# FIS1 – Claudin in Macaca mulatta

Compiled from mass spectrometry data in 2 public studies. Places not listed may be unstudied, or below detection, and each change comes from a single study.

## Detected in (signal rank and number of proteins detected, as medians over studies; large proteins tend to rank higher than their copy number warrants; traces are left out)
  kidney  #630 of 5900 (1 study)
  adrenal gland  #710 of 7100 (1 study)
  heart  #590 of 3300 (1 study)
  hypothalamus  #820 of 6100 (1 study)
  fallopian tube  #910 of 6400 (1 study)
  pituitary gland  #970 of 7200 (1 study)
  supramarginal gyrus  #930 of 6200 (1 study)
  cecum  #980 of 6500 (1 study)
  thymus  #1000 of 6800 (1 study)
  lung  #970 of 6200 (1 study)
  frontal pole  #980 of 6000 (1 study)
  thyroid gland  #920 of 5000 (1 study)
  liver  #930 of 4900 (1 study)
  stomach  #1100 of 6600 (1 study)
  carotid artery  #900 of 4500 (1 study)
  skeletal muscle  #610 of 2000 (1 study)
  primary visual cortex  #480 of 1200 (1 study)
  femoral artery  #860 of 3500 (1 study)
  superior temporal gyrus  #1200 of 6000 (1 study)
  uterus  #1100 of 4800 (1 study)
  aortic arch  #1100 of 4800 (1 study)
  spleen  #1300 of 6400 (1 study)
  pancreas  #1200 of 5300 (1 study)
  duodenum  #1200 of 5900 (1 study)
  entorhinal cortex  #580 of 1300 (1 study)
  dorsolateral prefrontal cortex  #580 of 1100 (1 study)
  hippocampus  #1300 of 5800 (1 study)
  ovary  #1200 of 4400 (1 study)
  facial skin  #1000 of 3400 (1 study)
  femoral vein  #1000 of 3300 (1 study)
  skin of back  #1400 of 5300 (1 study)
  ileocecum  #1400 of 5300 (1 study)